Title: Mus musculus Thioredoxin domain-containing protein 3 (Nme8)

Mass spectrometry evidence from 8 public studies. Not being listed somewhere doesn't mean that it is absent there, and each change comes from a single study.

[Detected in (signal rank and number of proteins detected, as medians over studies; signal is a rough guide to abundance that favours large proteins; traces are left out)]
sperm; #850 of 4200 (3 studies, 380 to 1000)
round spermatids; #1200 of 5200 (1 study)
testis; #3100 of 5500 (4 studies, 540 to 3400)

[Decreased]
testes of adult mice | Mov10l1 conditional knockout vs littermate control | quantified only in Control (n=5)